Rattus norvegicus Cabs1 – Calcium-binding and spermatid-specific protein 1

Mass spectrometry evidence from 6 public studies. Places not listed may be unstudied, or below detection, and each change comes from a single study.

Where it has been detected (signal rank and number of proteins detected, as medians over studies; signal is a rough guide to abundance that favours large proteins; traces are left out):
testis: #100 of 3000 (4 studies, 60 to 450)
spermatids: #190 of 4200 (1 study)
Sertoli cells: #280 of 4400 (1 study)
spermatocytes: #330 of 4300 (1 study)

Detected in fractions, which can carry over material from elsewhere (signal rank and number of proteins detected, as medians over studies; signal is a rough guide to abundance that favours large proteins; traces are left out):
spermatids, manchette: #400 of 1700 (1 study)

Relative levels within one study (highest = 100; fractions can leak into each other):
testis 100

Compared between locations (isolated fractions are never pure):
Rattus norvegicus | testis vs kidney | quantified only in testis (n=4)